Title: Uncharacterized protein (M0Z5T8) in Hordeum vulgare

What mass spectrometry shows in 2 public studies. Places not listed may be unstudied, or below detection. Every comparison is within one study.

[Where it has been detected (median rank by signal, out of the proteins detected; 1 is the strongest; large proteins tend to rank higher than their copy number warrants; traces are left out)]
  root  #520 of 1900 (1 study)
  root tip  #2200 of 3900 (1 study)

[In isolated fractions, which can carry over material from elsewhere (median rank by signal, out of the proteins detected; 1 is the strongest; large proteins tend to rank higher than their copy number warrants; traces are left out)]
  root tip, chromosomes  #730 of 3400 (1 study)
  root tip, chromosome-depleted fraction  #970 of 4200 (1 study)

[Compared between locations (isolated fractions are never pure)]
  shoot vs root, untreated — Hordeum vulgare — quantified only in root control (n=3)